HCR1 Eukaryotic translation initiation factor 3 subunit J, Chaetomium thermophilum

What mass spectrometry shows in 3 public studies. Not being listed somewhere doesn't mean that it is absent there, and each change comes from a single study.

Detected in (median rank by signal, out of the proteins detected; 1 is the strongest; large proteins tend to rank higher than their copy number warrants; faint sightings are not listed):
- cultured cells | #400 of 5000 (1 study)
- mycelium | #1300 of 3700 (1 study)

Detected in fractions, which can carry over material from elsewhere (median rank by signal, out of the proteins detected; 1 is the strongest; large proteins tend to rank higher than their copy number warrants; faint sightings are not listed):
- cultured cells, high-molecular-weight SEC fractions | #110 of 3000 (1 study)